## ORP1C – Oxysterol-binding protein-related protein 1C, Arabidopsis thaliana

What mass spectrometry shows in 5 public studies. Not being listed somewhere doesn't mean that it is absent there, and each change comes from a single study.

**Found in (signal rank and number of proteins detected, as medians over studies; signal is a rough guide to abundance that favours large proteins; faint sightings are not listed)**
- root; no. 3500 of 7600 (3 studies, 2800 to 3500)
- whole plant; no. 7200 of 10000 (1 study)

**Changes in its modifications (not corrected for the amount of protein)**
- K154 ubiquitination (K-ε-GG) (Q8L751): dexamethasone (10 µM, 6 h, VND7 induction) vs mock, in VND7-VP16-GR line [10-day-old Arabidopsis thaliana seedlings]: quantified only in VND7 DEX (n=4)